# I79_006238 Kinectin in Cricetulus griseus

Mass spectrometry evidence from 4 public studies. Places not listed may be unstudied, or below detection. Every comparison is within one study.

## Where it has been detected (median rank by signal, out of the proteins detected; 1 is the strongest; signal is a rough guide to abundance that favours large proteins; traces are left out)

- CHO-K1GS cells; rank 340 of 4700 (1 study)
- CHO-K1 cells; rank 680 of 4400 (3 studies, 380 to 2400)

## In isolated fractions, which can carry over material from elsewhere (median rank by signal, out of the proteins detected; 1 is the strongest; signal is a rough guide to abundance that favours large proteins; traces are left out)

- CHO cells, subcellular fractions pooled; rank 470 of 4600 (1 study)